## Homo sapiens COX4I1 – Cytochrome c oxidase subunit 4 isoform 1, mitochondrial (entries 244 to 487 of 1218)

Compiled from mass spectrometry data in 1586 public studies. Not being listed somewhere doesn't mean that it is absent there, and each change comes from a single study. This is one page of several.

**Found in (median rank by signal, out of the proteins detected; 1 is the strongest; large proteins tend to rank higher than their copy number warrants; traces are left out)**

monocyte-derived mature dendritic cells (Homo sapiens with Human alphaherpesvirus 1) — no. 340 of 3900 (1 study)
patient-derived glioblastoma cells — no. 350 of 4100 (1 study)
tonsil — no. 330 of 3600 (2 studies, 260 to 390)
stem cell-derived cardiomyocyte aggregates — no. 340 of 4000 (1 study)
colon cancer cells — no. 430 of 6100 (1 study)
macrophages — no. 330 of 3600 (2 studies, 120 to 540)
monocyte-derived mature dendritic cells — no. 340 of 3900 (1 study)
naive B cells — no. 320 of 3300 (2 studies, 290 to 340)
liver — no. 380 of 4700 (21 studies, middle half 250 to 440)
TT cells — no. 500 of 8100 (1 study)
vertebra — no. 420 of 5700 (1 study)
LS1034 cells — no. 490 of 7900 (1 study)
MCF7 cells — no. 360 of 4200 (35 studies, middle half 260 to 670)
HEL92.1.7 cells — no. 430 of 5800 (1 study)
intestinal organoid monolayers (Homo sapiens with microbial community) — no. 450 of 6300 (1 study)
T47D cells — no. 340 of 3800 (7 studies, 270 to 1400)
CD8+ T cell clones — no. 300 of 2800 (1 study)
SiHa cells (Homo sapiens with Human papillomavirus type 16) — no. 350 of 3900 (1 study)
HSMM-C3 cells — no. 360 of 4100 (1 study)
brain parenchyma — no. 140 of 570 (1 study)
monocytes — no. 310 of 2900 (4 studies, 250 to 390)
HEK293 cells — no. 420 of 5500 (52 studies, middle half 250 to 520)
exocrine pancreas — no. 430 of 5800 (2 studies, 370 to 490)
monocyte-derived dendritic cells — no. 270 of 2100 (1 study)
iPSC-derived myoblasts — no. 440 of 5700 (1 study)
U-87 MG cells — no. 420 of 5200 (4 studies, 160 to 780)
LPS141 cells — no. 470 of 6600 (1 study)
THP-1 cells (Homo sapiens with Semliki Forest virus) — no. 410 of 4900 (1 study)
Kasumi-1 cells — no. 420 of 5200 (2 studies, 390 to 460)
LS180 cells — no. 610 of 11000 (1 study)
T cells — no. 360 of 3700 (7 studies, 270 to 610)
DU145 cells — no. 460 of 6200 (2 studies, 390 to 540)
MCF10A cells — no. 400 of 4500 (10 studies, middle half 300 to 540)
trophoblast stem cells — no. 430 of 5200 (2 studies, 250 to 610)
KYSE-270 cells — no. 540 of 8300 (1 study)
PLB-985 cells — no. 460 of 5900 (1 study)
HFF-1 cells (Homo sapiens with Human betaherpesvirus 5) — no. 420 of 5100 (1 study)
ME-1 cells — no. 450 of 5800 (1 study)
Ishikawa cells — no. 440 of 5400 (2 studies, 220 to 660)
pancreatic islets — no. 410 of 4700 (3 studies, 160 to 420)
liver sinusoidal endothelial cells — no. 500 of 6800 (1 study)
adipocytes — no. 370 of 3700 (2 studies, 210 to 520)
HepG2 cells — no. 460 of 5800 (21 studies, middle half 320 to 960)
NCI-H23 cells — no. 440 of 5400 (2 studies, 110 to 780)
ovarian tumor — no. 520 of 7300 (3 studies, 230 to 550)
MM6 cells — no. 470 of 5900 (1 study)
HAP1 cells — no. 510 of 7000 (12 studies, middle half 260 to 730)
lung tumor — no. 420 of 4700 (5 studies, 350 to 2000)
skin tumor — no. 360 of 3500 (2 studies, 330 to 400)
SKOV3-IP1 cells — no. 490 of 6300 (1 study)
OCI-AML3 cells — no. 400 of 4300 (3 studies, 360 to 480)
CD8+ T cells — no. 300 of 2400 (4 studies, 170 to 450)
293T cells — no. 450 of 5400 (2 studies, 430 to 470)
intermediate monocytes — no. 400 of 4100 (1 study)
esophageal epithelium — no. 310 of 2500 (1 study)
keratinocytes — no. 400 of 4100 (6 studies, 250 to 1300)
bladder cancer cell lines — no. 430 of 4900 (1 study)
SK-N-BE(2) cells (Homo sapiens with Human alphaherpesvirus 3) — no. 460 of 5600 (1 study)
HFE145 cells — no. 300 of 2400 (1 study)
SaOS-2 cells — no. 460 of 5400 (2 studies, 95 to 820)
LN-18 cells — no. 300 of 2300 (1 study)
pancreatic neuroendocrine neoplasm — no. 530 of 7000 (1 study)
SW480 cells — no. 510 of 6500 (9 studies, middle half 320 to 640)
IMR-32 cells — no. 360 of 3200 (1 study)
EA.hy926 cells — no. 570 of 7900 (2 studies, 320 to 810)
EBC-1 cells — no. 450 of 5000 (2 studies, 270 to 630)
blastocyst — no. 490 of 5800 (1 study)
aortic valve — no. 400 of 3800 (1 study)
pancreas — no. 380 of 3600 (6 studies, 320 to 600)
premotor cortex — no. 390 of 3700 (1 study)
intracellular in epithelial cells (Pseudomonas aeruginosa with Homo sapiens) — no. 420 of 4200 (1 study)
HFFF2 cells (Homo sapiens with Human betaherpesvirus 5) — no. 530 of 6800 (1 study)
2-cell embryo — no. 500 of 6100 (1 study)
HMy2.C1R cells — no. 570 of 7700 (1 study)
AGS cells — no. 470 of 5300 (3 studies, 300 to 640)
SET-2 cells — no. 500 of 5900 (1 study)
peripheral blood AML blasts — no. 480 of 5500 (1 study)
HEK293T cells — no. 470 of 5200 (47 studies, middle half 350 to 780)
NBL-S cells — no. 410 of 3900 (1 study)
AMO-1 cells — no. 410 of 3900 (2 studies, 180 to 640)
THP-1 cells — no. 450 of 4600 (18 studies, middle half 320 to 680)
HFF-1 cells — no. 450 of 4700 (4 studies, 240 to 560)
SK-MEL-28 cells — no. 550 of 7000 (2 studies, 490 to 600)
granulosa cells — no. 410 of 4000 (4 studies, 240 to 870)
Huh7 xenograft tumor (Homo sapiens with Mus musculus) — no. 440 of 4400 (1 study)
RS4;11 cells — no. 500 of 5800 (1 study)
germinal vesicle oocytes — no. 520 of 6000 (1 study)
hCMEC/D3 cells — no. 490 of 5500 (2 studies, 450 to 540)
glioblastoma tumor — no. 370 of 3100 (1 study)
low-grade serous ovarian carcinoma cell lines — no. 490 of 5500 (1 study)
Huh7 cells (Homo sapiens with SARS coronavirus) — no. 540 of 6500 (1 study)
SK-MEL-239 cells — no. 460 of 4700 (1 study)
UT-7 cells — no. 510 of 5900 (1 study)
colorectal cancer organoids — no. 460 of 4600 (4 studies, 190 to 2000)
HCC1937 cells — no. 430 of 4100 (1 study)
LNCaP AI cells — no. 550 of 6700 (1 study)
enteroids — no. 540 of 6300 (1 study)
bone marrow mesenchymal stromal cells — no. 470 of 4800 (2 studies, 230 to 710)
terminal ileum — no. 260 of 1500 (1 study)
Mono-Mac-6 cells — no. 530 of 6000 (1 study)
frontal cortex — no. 400 of 3500 (6 studies, 56 to 1400)
Ramos cells — no. 510 of 5500 (4 studies, 130 to 1200)
olfactory bulb — no. 380 of 3000 (2 studies, 280 to 480)
Expi293F cells — no. 400 of 3400 (1 study)
OKF6/TERT1 cells — no. 450 of 4100 (1 study)
tumor-associated macrophages — no. 480 of 4700 (2 studies, 300 to 650)
appendix — no. 310 of 2000 (1 study)
NB4 cells — no. 490 of 4900 (2 studies, 460 to 520)
SNU-423 cells — no. 570 of 6600 (1 study)
skin organoid epidermis — no. 590 of 7100 (1 study)
SNU-C5 cells (Homo sapiens with Escherichia coli) — no. 670 of 9100 (1 study)
T24 cells — no. 530 of 5700 (3 studies, 330 to 1000)
craniopharyngioma — no. 420 of 3600 (1 study)
PC-3 cells — no. 540 of 5800 (10 studies, middle half 380 to 770)
NCI-H1975 cells — no. 520 of 5500 (2 studies, 270 to 780)
A375 cells — no. 530 of 5600 (16 studies, middle half 420 to 660)
B-ALL cells — no. 300 of 1800 (1 study)
monocytes (Homo sapiens with Zika virus) — no. 380 of 2800 (1 study)
colorectal tumor — no. 460 of 4000 (5 studies, 120 to 860)
Panc-1 cells — no. 540 of 5600 (8 studies, middle half 440 to 670)
SK-OV-3 cells — no. 480 of 4400 (4 studies, 290 to 1100)
mature monocyte-derived dendritic cells (Homo sapiens with human herpesvirus 2) — no. 450 of 3800 (1 study)
ReN-derived astrocytes — no. 350 of 2300 (1 study)
endometrium — no. 460 of 4000 (1 study)
mature monocyte-derived dendritic cells — no. 450 of 3800 (1 study)
VCaP cells — no. 580 of 6300 (2 studies, 230 to 930)
mammary xenograft tumor (Homo sapiens with Mus musculus) — no. 660 of 8100 (1 study)
stratum corneum — no. 430 of 3500 (1 study)
HSB-2 cells — no. 420 of 3300 (1 study)
A2780 cells — no. 570 of 6100 (4 studies, 210 to 1400)
differentiated neurons — no. 420 of 3200 (1 study)
memory T cells — no. 550 of 5500 (1 study)
SH-SY5Y cells — no. 620 of 7100 (15 studies, middle half 440 to 780)
BEAS-2B cells — no. 530 of 5100 (2 studies, 490 to 570)
iPSC-derived skeletal muscle cells — no. 250 of 1200 (1 study)
synovial fibroblasts — no. 470 of 4100 (2 studies, 350 to 600)
MM.1S cells — no. 560 of 5600 (8 studies, middle half 480 to 1200)
adipose tissue mast cells — no. 410 of 3000 (1 study)
tumor pericytes — no. 560 of 5600 (1 study)
A549 cells (Homo sapiens with Severe acute respiratory syndrome coronavirus 2) — no. 480 of 4100 (4 studies, 270 to 890)
bronchial epithelial cells — no. 460 of 3700 (3 studies, 340 to 880)
white matter — no. 330 of 2000 (6 studies, 220 to 630)
dermal fibroblasts — no. 550 of 5300 (10 studies, middle half 420 to 760)
CD3+ T cells — no. 420 of 3100 (1 study)
jejunal enteroids — no. 610 of 6700 (1 study)
iPSC-derived astrocytes — no. 620 of 6800 (4 studies, 260 to 910)
alveolar type 2 epithelial cells — no. 380 of 2600 (1 study)
SNU-C5 cells — no. 670 of 8000 (1 study)
cholangiocytes — no. 650 of 7500 (1 study)
intestine — no. 350 of 2200 (1 study)
DKFZ-BT40 cells — no. 570 of 5600 (1 study)
T-ALL cells — no. 530 of 4800 (2 studies, 140 to 920)
podocytes — no. 390 of 2700 (2 studies, 250 to 530)
colon submucosa/wall — no. 420 of 3000 (1 study)
thrombus — no. 370 of 2300 (1 study)
olfactory mucosa — no. 440 of 3300 (1 study)
OPM-2 cells — no. 700 of 8100 (1 study)
urothelial tumor cells — no. 470 of 3700 (1 study)
HPNE cells — no. 540 of 4900 (1 study)
HCT116 cells — no. 550 of 5100 (34 studies, middle half 400 to 760)
CD34+ bone marrow cells — no. 500 of 4100 (1 study)
MCF7 and T47D cells — no. 670 of 7400 (1 study)
diffuse intrinsic pontine glioma cells — no. 400 of 2600 (1 study)
blood platelets — no. 390 of 2600 (4 studies, 380 to 550)
HepAD38 cells — no. 520 of 4400 (1 study)
osteoblasts — no. 660 of 7100 (1 study)
SK-HEP-1 cells — no. 470 of 3600 (1 study)
low-density neutrophils — no. 440 of 3200 (1 study)
K562 cells — no. 600 of 5900 (23 studies, middle half 440 to 850)
regulatory T cells — no. 440 of 3100 (1 study)
esophagus — no. 410 of 2800 (6 studies, 240 to 500)
bone marrow leukemic blasts — no. 360 of 2200 (1 study)
Huh1 cells — no. 600 of 5900 (2 studies, 280 to 930)
buccal epithelial cells — no. 170 of 440 (1 study)
peripheral blood leukocytes — no. 500 of 4100 (1 study)
GP2d cells — no. 620 of 6200 (1 study)
SU.86.86 cells — no. 710 of 7900 (1 study)
subcutaneous adipose tissue — no. 440 of 3100 (4 studies, 180 to 820)
limbal epithelial stem cells — no. 510 of 4100 (1 study)
brain microvascular endothelial cells — no. 560 of 4900 (5 studies, 530 to 630)
induced pluripotent stem cells — no. 670 of 7000 (20 studies, middle half 390 to 980)
embryonic stem cells — no. 670 of 7100 (6 studies, 210 to 1500)
Jurkat cells — no. 620 of 5900 (18 studies, middle half 430 to 1000)
pancreatic stellate cells — no. 520 of 4200 (1 study)
OVCAR-8 cells — no. 620 of 6000 (3 studies, 520 to 2100)
iPSC-derived midbrain progenitor cells — no. 660 of 6700 (1 study)
pancreatic ductal adenocarcinoma cells — no. 300 of 1400 (1 study)
U937 cells — no. 590 of 5400 (6 studies, 250 to 1000)
proximal colon — no. 320 of 1600 (1 study)
ChiPS4 cells — no. 500 of 3900 (1 study)
hepatocyte-like cells — no. 460 of 3300 (1 study)
umbilical cord blood — no. 380 of 2200 (1 study)
differentiated SH-SY5Y cells — no. 300 of 1300 (1 study)
exocrine pancreas parenchyma — no. 410 of 2500 (1 study)
HUVEC — no. 640 of 6000 (7 studies, 280 to 850)
epidermal keratinocytes — no. 480 of 3400 (2 studies, 460 to 500)
VL-17A cells — no. 650 of 6100 (1 study)
1321N1 cells — no. 860 of 11000 (1 study)
cytotrophoblast progenitor cells — no. 450 of 2900 (1 study)
KMS-34 cells — no. 570 of 4700 (1 study)
skin — no. 470 of 3200 (12 studies, middle half 360 to 690)
skin mast cells — no. 450 of 2900 (1 study)
THP-1 cells (Homo sapiens with Mycobacterium marinum) — no. 460 of 3100 (1 study)
BT-20 cells — no. 650 of 6000 (2 studies, 640 to 670)
mature monocyte-derived dendritic cells (Homo sapiens with human herpesvirus 1) — no. 520 of 3800 (1 study)
MOLT-16 cells — no. 490 of 3400 (1 study)
ovarian carcinoma — no. 560 of 4400 (1 study)
neural retina — no. 240 of 810 (1 study)
astrocytes — no. 540 of 4000 (3 studies, 340 to 750)
aortic endothelial cells — no. 670 of 6100 (2 studies, 270 to 1100)
dermal microvascular endothelial cells — no. 700 of 6700 (2 studies, 460 to 930)
Caco-2 cells (Homo sapiens with Severe acute respiratory syndrome coronavirus 2) — no. 610 of 5100 (4 studies, 600 to 940)
QBI-293 cells — no. 710 of 7000 (1 study)
skull bone marrow — no. 560 of 4300 (1 study)
MIA PaCa-2 cells — no. 610 of 5200 (12 studies, middle half 480 to 780)
P12-ICHIKAWA cells — no. 500 of 3300 (1 study)
SEM cells — no. 780 of 8100 (1 study)
kidney tubulointerstitium — no. 710 of 6800 (1 study)
SUP-T1 cells — no. 450 of 2700 (2 studies, 330 to 570)
A375R cells — no. 650 of 5600 (1 study)
DAOY cells — no. 670 of 5900 (2 studies, 620 to 720)
conventional CD4+ T cells — no. 470 of 3000 (1 study)
tubulointerstitium — no. 310 of 1300 (1 study)
PEER cells — no. 510 of 3400 (1 study)
coronary artery smooth muscle cells — no. 530 of 3600 (2 studies, 410 to 640)
CCRF-CEM cells — no. 530 of 3600 (1 study)
Calu-3 cells (Homo sapiens with Severe acute respiratory syndrome coronavirus 2) — no. 760 of 7400 (4 studies, 200 to 1400)
pancreatic tumor — no. 630 of 5100 (4 studies, 440 to 690)
meibomian gland carcinoma cells — no. 540 of 3800 (1 study)
thymus — no. 490 of 3100 (1 study)
MDA-MB-415 cells — no. 560 of 4000 (1 study)
HL-60 cells — no. 600 of 4600 (6 studies, 260 to 1700)
neutrophils — no. 480 of 2900 (5 studies, 150 to 700)
PL45 cells — no. 450 of 2500 (1 study)
foreskin fibroblasts — no. 490 of 3000 (3 studies, 350 to 1000)
iPSC-derived neurons — no. 740 of 6800 (6 studies, 340 to 2200)
HT-1080 cells — no. 640 of 5000 (5 studies, 510 to 1000)
skin fibroblasts — no. 610 of 4400 (7 studies, 310 to 1200)
melanoma tumor — no. 480 of 2700 (1 study)
brainstem organoids — no. 500 of 3000 (1 study)
H292 cells — no. 380 of 1700 (1 study)
Ewing sarcoma cells — no. 790 of 7300 (1 study)
distal colon — no. 370 of 1600 (1 study)
JeKo-1 cells — no. 690 of 5500 (1 study)